**Proteome of primary human adult ventricular cardiac fibroblasts in normoxic culture (rows 1–263 of 3946)**

Primary fibroblasts from normal adult human heart ventricle were grown on fibronectin-coated silicone (PDMS) surfaces. They were then serum-starved in low-glucose medium with 0.1% fetal serum and kept at normal oxygen as the untreated control for hypoxia and TGF-β1 treatments. Protein was recovered from TRIzol lysates and measured by label-free data-independent acquisition mass spectrometry.

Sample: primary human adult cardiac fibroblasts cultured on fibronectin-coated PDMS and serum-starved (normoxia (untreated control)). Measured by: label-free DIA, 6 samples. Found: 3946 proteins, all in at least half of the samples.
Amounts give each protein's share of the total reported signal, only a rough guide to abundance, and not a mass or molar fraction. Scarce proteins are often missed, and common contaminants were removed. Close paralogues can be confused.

* VIM (Vimentin) [71000 ppm]
* GAPDH (Glyceraldehyde-3-phosphate dehydrogenase) [43000 ppm]
* POTEI/ACTB/ACTG1/… (POTE ankyrin domain family member I) [42000 ppm]
* ACTB/ACTG1 (Actin, cytoplasmic 1) [35000 ppm]
* LDHA (L-lactate dehydrogenase A chain) [12000 ppm]
* TUBB4A/TUBB/TUBB4B/… (Tubulin beta-4A chain) [11000 ppm]
* ANXA2 (Annexin A2) [10000 ppm]
* TUBA4A/TUBA1C (Tubulin alpha-4A chain) [10000 ppm]
* TUBA1C (Tubulin alpha-1C chain) [9000 ppm]
* ALDOA (Fructose-bisphosphate aldolase A) [8800 ppm]
* PKM (Pyruvate kinase PKM) [7500 ppm]
* HSPB1 (Heat shock protein beta-1) [6900 ppm]
* ANXA5 (Annexin A5) [6800 ppm]
* PPIA (Peptidyl-prolyl cis-trans isomerase A) [6800 ppm]
* LGALS1 (Galectin-1) [6800 ppm]
* H2BC12/H2BC11/H2BC17/… (Histone H2B type 1-K) [6400 ppm]
* TUBB (Tubulin beta chain) [6200 ppm]
* TAGLN (Transgelin) [5700 ppm]
* EEF1A1 (Elongation factor 1-alpha 1) [5100 ppm]
* H4C1 (Histone H4) [4800 ppm]
* MYL12B/MYL12A/MYL9 (Myosin regulatory light chain 12B) [4700 ppm]
* PGK1 (Phosphoglycerate kinase 1) [4700 ppm]
* ENO1 (Alpha-enolase) [4600 ppm]
* RPS27A (Ubiquitin-ribosomal protein eS31 fusion protein) [4500 ppm]
* SERPINH1 (Serpin H1) [4400 ppm]
* P4HB (Protein disulfide-isomerase) [4200 ppm]
* H2AC21 (Histone H2A type 2-B) [4100 ppm]
* TAGLN2 (Transgelin-2) [4100 ppm]
* HSPA8 (Heat shock cognate 71 kDa protein) [4000 ppm]
* ANXA1 (Annexin A1) [4000 ppm]
* TPM3/TPM2/TPM1/… (Tropomyosin alpha-3 chain) [4000 ppm]
* PPIB (Peptidyl-prolyl cis-trans isomerase B) [3900 ppm]
* PFN1 (Profilin-1) [3800 ppm]
* HSP90B1 (Endoplasmin) [3800 ppm]
* YWHAZ (14-3-3 protein zeta/delta) [3600 ppm]
* FN1 (Fibronectin) [3600 ppm]
* RTN4 (Reticulon-4) [3500 ppm]
* CALD1 (Caldesmon) [3500 ppm]
* TPI1 (Triosephosphate isomerase) [3500 ppm]
* CAVIN1 (Caveolae-associated protein 1) [3400 ppm]
* LMNA (Prelamin-A/C) [3400 ppm]
* ACTG2/ACTA1 (Actin, gamma-enteric smooth muscle) [3400 ppm]
* CALR (Calreticulin) [3300 ppm]
* MYH9 (Myosin-9) [3300 ppm]
* HSPA5 (Endoplasmic reticulum chaperone BiP) [3200 ppm]
* WDR1 (WD repeat-containing protein 1) [3000 ppm]
* CTSD (Cathepsin D) [3000 ppm]
* LASP1 (LIM and SH3 domain protein 1) [2700 ppm]
* MYL6 (Myosin light polypeptide 6) [2700 ppm]
* PGAM1 (Phosphoglycerate mutase 1) [2700 ppm]
* S100A6 (Protein S100-A6) [2600 ppm]
* LDHB (L-lactate dehydrogenase B chain) [2500 ppm]
* TUBAL3/TUBA4A/TUBA1C (Tubulin alpha chain-like 3) [2500 ppm]
* TXN (Thioredoxin) [2500 ppm]
* CYB5R3 (NADH-cytochrome b5 reductase 3) [2500 ppm]
* PRDX1 (Peroxiredoxin-1) [2400 ppm]
* GSTP1 (Glutathione S-transferase P) [2400 ppm]
* PDIA3 (Protein disulfide-isomerase A3) [2400 ppm]
* FKBP10 (Peptidyl-prolyl cis-trans isomerase FKBP10) [2100 ppm]
* HSP90AB1 (Heat shock protein HSP 90-beta) [2000 ppm]
* COL1A1 (Collagen alpha-1(I) chain) [2000 ppm]
* H3-7 (Histone H3-7) [1900 ppm]
* H2AC4/H2AC11/H2AC7/… (Histone H2A type 1-B/E) [1900 ppm]
* CKAP4 (Cytoskeleton-associated protein 4) [1900 ppm]
* MDH1 (Malate dehydrogenase, cytoplasmic) [1900 ppm]
* RPS10 (Small ribosomal subunit protein eS10) [1900 ppm]
* CAP1 (Adenylyl cyclase-associated protein 1) [1900 ppm]
* FLNA (Filamin-A) [1900 ppm]
* ANXA6 (Annexin A6) [1900 ppm]
* CFL1 (Cofilin-1) [1900 ppm]
* DPYSL2 (Dihydropyrimidinase-related protein 2) [1800 ppm]
* TUBA1A (Tubulin alpha-1A chain) [1800 ppm]
* ANXA4 (Annexin A4) [1700 ppm]
* ATP5F1B (ATP synthase F(1) complex subunit beta, mitochondrial) [1700 ppm]
* RPS16 (Small ribosomal subunit protein uS9) [1700 ppm]
* RAB6A (Ras-related protein Rab-6A) [1600 ppm]
* MSN (Moesin) [1600 ppm]
* AHNAK (Neuroblast differentiation-associated protein AHNAK) [1600 ppm]
* RAN (GTP-binding nuclear protein Ran) [1600 ppm]
* EEF1G (Elongation factor 1-gamma) [1600 ppm]
* HNRNPA2B1 (Heterogeneous nuclear ribonucleoproteins A2/B1) [1500 ppm]
* PLS3 (Plastin-3) [1500 ppm]
* GPI (Glucose-6-phosphate isomerase) [1500 ppm]
* ACTN1 (Alpha-actinin-1) [1500 ppm]
* TRAP1 (Heat shock protein 75 kDa, mitochondrial) [1500 ppm]
* NPM1 (Nucleophosmin) [1500 ppm]
* MDH2 (Malate dehydrogenase, mitochondrial) [1500 ppm]
* HNRNPA1 (Heterogeneous nuclear ribonucleoprotein A1) [1500 ppm]
* RPS7 (Small ribosomal subunit protein eS7) [1500 ppm]
* RPS9 (Small ribosomal subunit protein uS4) [1500 ppm]
* CANX (Calnexin) [1400 ppm]
* GNA13 (Guanine nucleotide-binding protein subunit alpha-13) [1400 ppm]
* CRYAB (Alpha-crystallin B chain) [1400 ppm]
* CLIC1 (Chloride intracellular channel protein 1) [1400 ppm]
* RPL22 (Large ribosomal subunit protein eL22) [1400 ppm]
* FHL1 (Four and a half LIM domains protein 1) [1400 ppm]
* ARHGDIA (Rho GDP-dissociation inhibitor 1) [1300 ppm]
* ITGB1 (Integrin beta-1) [1300 ppm]
* PRDX6 (Peroxiredoxin-6) [1300 ppm]
* HSP90AA1 (Heat shock protein HSP 90-alpha) [1300 ppm]
* TPM4 (Tropomyosin alpha-4 chain) [1300 ppm]
* PPA1 (Inorganic pyrophosphatase) [1300 ppm]
* YWHAE (14-3-3 protein epsilon) [1300 ppm]
* ACTN4 (Alpha-actinin-4) [1300 ppm]
* ACTR2 (Actin-related protein 2) [1200 ppm]
* GANAB (Neutral alpha-glucosidase AB) [1200 ppm]
* NME1/NME2 (Nucleoside diphosphate kinase A) [1200 ppm]
* LRRC59 (Leucine-rich repeat-containing protein 59) [1200 ppm]
* RAP1B/RAP1A (Ras-related protein Rap-1b) [1200 ppm]
* ARPC3 (Actin-related protein 2/3 complex subunit 3) [1200 ppm]
* RSU1 (Ras suppressor protein 1) [1200 ppm]
* VCL (Vinculin) [1200 ppm]
* HNRNPC (Heterogeneous nuclear ribonucleoproteins C1/C2) [1200 ppm]
* PDIA6 (Protein disulfide-isomerase A6) [1200 ppm]
* GSTO1 (Glutathione S-transferase omega-1) [1200 ppm]
* PRDX2 (Peroxiredoxin-2) [1100 ppm]
* G6PD (Glucose-6-phosphate 1-dehydrogenase) [1100 ppm]
* DSTN (Destrin) [1100 ppm]
* TUBB6 (Tubulin beta-6 chain) [1100 ppm]
* TUBB2A (Tubulin beta-2A chain) [1100 ppm]
* CTSB (Cathepsin B) [1100 ppm]
* SEPTIN7 (Septin-7) [1100 ppm]
* PALLD (Palladin) [1100 ppm]
* VAT1 (Synaptic vesicle membrane protein VAT-1 homolog) [1100 ppm]
* SEPTIN6/SEPTIN11 (Septin-6) [1100 ppm]
* RPS13 (Small ribosomal subunit protein uS15) [1100 ppm]
* ATP5F1A (ATP synthase F(1) complex subunit alpha, mitochondrial) [1100 ppm]
* TPM1 (Tropomyosin alpha-1 chain) [1100 ppm]
* PEBP1 (Phosphatidylethanolamine-binding protein 1) [1100 ppm]
* SERPINB6 (Serpin B6) [1000 ppm]
* CLIC4 (Chloride intracellular channel protein 4) [1000 ppm]
* CALU (Calumenin) [1000 ppm]
* EEF1D (Elongation factor 1-delta) [1000 ppm]
* TKT (Transketolase) [1000 ppm]
* ARPC4 (Actin-related protein 2/3 complex subunit 4) [1000 ppm]
* TUBB4B (Tubulin beta-4B chain) [1000 ppm]
* CAPZA1 (F-actin-capping protein subunit alpha-1) [1000 ppm]
* TXNRD1 (Thioredoxin reductase 1, cytoplasmic) [990 ppm]
* SEC22B (Vesicle-trafficking protein SEC22b) [980 ppm]
* THBS1 (Thrombospondin-1) [970 ppm]
* SEPTIN2 (Septin-2) [960 ppm]
* SNX3 (Sorting nexin-3) [960 ppm]
* STAT1 (Signal transducer and activator of transcription 1-alpha/beta) [960 ppm]
* WARS1 (Tryptophan--tRNA ligase, cytoplasmic) [960 ppm]
* NME2 (Nucleoside diphosphate kinase B) [960 ppm]
* SLC25A3 (Solute carrier family 25 member 3) [960 ppm]
* VCP (Transitional endoplasmic reticulum ATPase) [950 ppm]
* VDAC2 (Non-selective voltage-gated ion channel VDAC2) [950 ppm]
* PDLIM7 (PDZ and LIM domain protein 7) [950 ppm]
* HTRA1 (Serine protease HTRA1) [940 ppm]
* PRDX3 (Thioredoxin-dependent peroxide reductase, mitochondrial) [940 ppm]
* HNRNPK (Heterogeneous nuclear ribonucleoprotein K) [940 ppm]
* MAP4 (Microtubule-associated protein 4) [940 ppm]
* TXNDC5 (Thioredoxin domain-containing protein 5) [930 ppm]
* ACTA1 (Actin, alpha skeletal muscle) [920 ppm]
* HSP90AB2P (Putative heat shock protein HSP 90-beta 2) [910 ppm]
* EHD2 (EH domain-containing protein 2) [910 ppm]
* RPS15A (Small ribosomal subunit protein uS8) [910 ppm]
* SOD1 (Superoxide dismutase [Cu-Zn]) [910 ppm]
* RACK1 (Small ribosomal subunit protein RACK1) [900 ppm]
* NAP1L1 (Nucleosome assembly protein 1-like 1) [900 ppm]
* TALDO1 (Transaldolase) [890 ppm]
* YWHAG (14-3-3 protein gamma) [880 ppm]
* SEPTIN9 (Septin-9) [870 ppm]
* HSPB6 (Heat shock protein beta-6) [870 ppm]
* PEF1 (Peflin) [870 ppm]
* DDOST (Dolichyl-diphosphooligosaccharide--protein glycosyltransferase 48 kDa subunit) [870 ppm]
* CMPK1 (UMP-CMP kinase) [870 ppm]
* ARPC2 (Actin-related protein 2/3 complex subunit 2) [860 ppm]
* P4HA1 (Prolyl 4-hydroxylase subunit alpha-1) [860 ppm]
* CAV1 (Caveolin-1) [860 ppm]
* LAMP1 (Lysosome-associated membrane glycoprotein 1) [850 ppm]
* RPL27 (Large ribosomal subunit protein eL27) [850 ppm]
* PAFAH1B2 (Platelet-activating factor acetylhydrolase IB subunit alpha2) [840 ppm]
* FLNC (Filamin-C) [840 ppm]
* RPL38 (Large ribosomal subunit protein eL38) [840 ppm]
* RPL26 (Large ribosomal subunit protein uL24) [840 ppm]
* RPL27A (Large ribosomal subunit protein uL15) [840 ppm]
* S100A10 (Protein S100-A10) [830 ppm]
* LAMP2 (Lysosome-associated membrane glycoprotein 2) [830 ppm]
* RPL13 (Large ribosomal subunit protein eL13) [830 ppm]
* NCL (Nucleolin) [830 ppm]
* EEF1B2 (Elongation factor 1-beta) [830 ppm]
* CSRP1 (Cysteine and glycine-rich protein 1) [820 ppm]
* CBR1 (Carbonyl reductase [NADPH] 1) [820 ppm]
* CNN3 (Calponin-3) [810 ppm]
* ARF1 (ADP-ribosylation factor 1) [810 ppm]
* RPS6 (Small ribosomal subunit protein eS6) [810 ppm]
* EIF5A (Eukaryotic translation initiation factor 5A-1) [800 ppm]
* FKBP1A (Peptidyl-prolyl cis-trans isomerase FKBP1A) [800 ppm]
* RPS3 (Small ribosomal subunit protein uS3) [790 ppm]
* IGFBP7 (Insulin-like growth factor-binding protein 7) [790 ppm]
* RPL28 (Large ribosomal subunit protein eL28) [780 ppm]
* HSPD1 (60 kDa heat shock protein, mitochondrial) [780 ppm]
* GSN (Gelsolin) [770 ppm]
* ACOT7 (Cytosolic acyl coenzyme A thioester hydrolase) [770 ppm]
* TPM2 (Tropomyosin beta chain) [760 ppm]
* TARS1 (Threonine--tRNA ligase 1, cytoplasmic) [760 ppm]
* CTTN (Src substrate cortactin) [760 ppm]
* PLOD2 (Procollagen-lysine,2-oxoglutarate 5-dioxygenase 2) [760 ppm]
* ENO3 (Beta-enolase) [760 ppm, detected in 4 of 6]
* RPL7 (Large ribosomal subunit protein uL30) [760 ppm]
* EEF2 (Elongation factor 2) [760 ppm]
* UCHL1 (Ubiquitin carboxyl-terminal hydrolase isozyme L1) [760 ppm]
* MYH10 (Myosin-10) [750 ppm]
* RAB10 (Ras-related protein Rab-10) [750 ppm]
* RPS19 (Small ribosomal subunit protein eS19) [750 ppm]
* RPL6 (Large ribosomal subunit protein eL6) [740 ppm]
* CAPNS1 (Calpain small subunit 1) [740 ppm]
* MYL9 (Myosin regulatory light polypeptide 9) [740 ppm]
* RPL14 (Large ribosomal subunit protein eL14) [740 ppm]
* ZYX (Zyxin) [740 ppm]
* PCYOX1 (Prenylcysteine oxidase 1) [740 ppm]
* RPS14 (Small ribosomal subunit protein uS11) [740 ppm]
* VDAC1 (Non-selective voltage-gated ion channel VDAC1) [730 ppm]
* GARS1 (Glycine--tRNA ligase) [730 ppm]
* LMAN1 (Protein ERGIC-53) [730 ppm]
* GBE1 (1,4-alpha-glucan-branching enzyme) [720 ppm]
* PCBP2 (Poly(rC)-binding protein 2) [720 ppm]
* FAU (Ubiquitin-like FUBI-ribosomal protein eS30 fusion protein) [720 ppm]
* RPL11 (Large ribosomal subunit protein uL5) [710 ppm]
* RPL12 (Large ribosomal subunit protein uL11) [710 ppm]
* NANS (N-acetylneuraminate-9-phosphate synthase) [710 ppm]
* CNN2 (Calponin-2) [700 ppm]
* GNAI2 (Guanine nucleotide-binding protein G(i) subunit alpha-2) [700 ppm]
* PARK7 (Parkinson disease protein 7) [690 ppm]
* PDLIM5 (PDZ and LIM domain protein 5) [690 ppm]
* NNMT (Nicotinamide N-methyltransferase) [690 ppm]
* RPL9 (Large ribosomal subunit protein uL6) [690 ppm]
* DPP4 (Dipeptidyl peptidase 4) [680 ppm]
* BCAP31 (B-cell receptor-associated protein 31) [680 ppm]
* PDLIM1 (PDZ and LIM domain protein 1) [670 ppm]
* MIF (Macrophage migration inhibitory factor) [670 ppm]
* UGDH (UDP-glucose 6-dehydrogenase) [670 ppm]
* ADH5 (Alcohol dehydrogenase class-3) [670 ppm]
* MYDGF (Myeloid-derived growth factor) [670 ppm]
* ACTR3 (Actin-related protein 3) [670 ppm]
* TPP1 (Tripeptidyl-peptidase 1) [670 ppm]
* PCBP1 (Poly(rC)-binding protein 1) [670 ppm]
* HSPA1A/HSPA1B (Heat shock 70 kDa protein 1A) [660 ppm]
* CDC42 (Cell division control protein 42 homolog) [660 ppm]
* SLC25A5/SLC25A4/SLC25A6 (ADP/ATP translocase 2) [660 ppm]
* HSPA9 (Stress-70 protein, mitochondrial) [640 ppm]
* S100A11 (Protein S100-A11) [640 ppm]
* YWHAB (14-3-3 protein beta/alpha) [640 ppm]
* RPL35A (Large ribosomal subunit protein eL33) [630 ppm]
* RPS26 (Small ribosomal subunit protein eS26) [630 ppm]
* CAPZB (F-actin-capping protein subunit beta) [630 ppm]
* AIMP1 (Aminoacyl tRNA synthase complex-interacting multifunctional protein 1) [630 ppm]
* RPL10A (Large ribosomal subunit protein uL1) [620 ppm]
* RPL18 (Large ribosomal subunit protein eL18) [620 ppm]
* RPLP0 (Large ribosomal subunit protein uL10) [610 ppm]
* CORO1C (Coronin-1C) [610 ppm]
* RAB11B (Ras-related protein Rab-11B) [610 ppm]
* AKR1B1 (Aldo-keto reductase family 1 member B1) [610 ppm]
* HNRNPA3 (Heterogeneous nuclear ribonucleoprotein A3) [610 ppm]
* RPL30 (Large ribosomal subunit protein eL30) [610 ppm]
* RPN1 (Dolichyl-diphosphooligosaccharide--protein glycosyltransferase subunit 1) [610 ppm]
* ARF4 (ADP-ribosylation factor 4) [600 ppm]
* CSTB (Cystatin-B) [600 ppm]
* GDI2 (Rab GDP dissociation inhibitor beta) [600 ppm]
* RPL24 (Large ribosomal subunit protein eL24) [600 ppm]
* RPL31 (Large ribosomal subunit protein eL31) [600 ppm]

Vimentin, the intermediate filament typical of mesenchymal cells, leads the list, followed by glycolytic enzymes (GAPDH, LDHA, ALDOA, PKM, PGK1, ENO1), actin, tubulins and annexins. Contractile and stress-fibre proteins such as transgelin, caldesmon, tropomyosins and a smooth-muscle actin are prominent, which is common in cultured fibroblasts. Some of the fibronectin may come from the coating on the culture surface rather than from the cells. All replicates are cultures of cells from a single donor, so they capture experimental rather than between-person variation.